== ERCC3 (ERCC excision repair 3, TFIIH core complex helicase subunit) in Chlorocebus sabaeus ==

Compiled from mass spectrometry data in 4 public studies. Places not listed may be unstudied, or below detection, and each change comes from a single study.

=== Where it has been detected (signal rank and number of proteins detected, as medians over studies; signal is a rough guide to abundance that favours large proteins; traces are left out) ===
- COS-7 cells  rank 3000 of 7900 (1 study)
- Vero E6 cells (Chlorocebus sabaeus with Severe acute respiratory syndrome coronavirus 2)  rank 2500 of 4400 (3 studies, 2200 to 3800)
- Vero E6 cells  rank 3800 of 6100 (1 study)